**Bos taurus Vacuolar protein sorting 13 homolog C (VPS13C)**

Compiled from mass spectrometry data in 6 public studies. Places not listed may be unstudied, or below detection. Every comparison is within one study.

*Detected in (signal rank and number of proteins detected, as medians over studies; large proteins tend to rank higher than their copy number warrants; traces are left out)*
* arcuate nucleus | #320 of 4300 (1 study)
* kidney | #560 of 5200 (1 study)
* anterior pituitary | #740 of 3800 (1 study)
* 4-6 cell embryo | #900 of 1600 (1 study)
* submandibular gland | #1700 of 3100 (1 study)
* testis | #2300 of 4400 (1 study)